## RHTO_00428 (Eukaryotic translation initiation factor 3 62 kDa subunit), Rhodotorula toruloides

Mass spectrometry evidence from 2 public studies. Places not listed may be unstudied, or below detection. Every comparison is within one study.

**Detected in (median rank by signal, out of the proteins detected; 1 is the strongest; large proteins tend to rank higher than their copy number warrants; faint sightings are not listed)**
* cultured cells — #1700 of 2600 (2 studies, 1300 to 2100)

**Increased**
* Rhodotorula toruloides cells grown on xylose in batch bioreactors | 120 h stationary phase vs 48 h exponential phase | 1.6× (n=3)
* Rhodotorula toruloides cells grown on xylose in batch bioreactors | 168 h late stationary phase vs 48 h exponential phase | 1.8× (n=3)